# Pseudomonas aeruginosa Membrane dipeptidase (PA5396) [Q9HTG8]

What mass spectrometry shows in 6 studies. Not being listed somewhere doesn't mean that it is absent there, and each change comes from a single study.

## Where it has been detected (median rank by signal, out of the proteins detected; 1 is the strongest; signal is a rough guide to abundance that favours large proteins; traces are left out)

- cultured cells: #1200 of 3800 (5 studies, 560 to 2500)
- cultured cells (Pseudomonas aeruginosa with Pseudomonas phage WCHPA-P1): #2300 of 3400 (1 study)

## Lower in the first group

- oxaborole-resistant mutant 10 vs wild type, in Pseudomonas aeruginosa cultured in LB medium to early stationary phase: 1.9× (n=4)
- oxaborole-resistant mutant 11 vs wild type, in Pseudomonas aeruginosa cultured in LB medium to early stationary phase: 2× (n=4)